## Mytilus galloprovincialis MGAL_10B049048 – Arp2/3 complex 34 kDa subunit

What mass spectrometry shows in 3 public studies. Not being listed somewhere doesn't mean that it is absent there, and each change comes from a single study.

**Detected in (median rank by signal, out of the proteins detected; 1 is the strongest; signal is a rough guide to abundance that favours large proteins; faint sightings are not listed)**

hemocytes: #200 of 1100 (1 study)
gill: #430 of 3600 (1 study)
oocytes: #1700 of 2700 (1 study)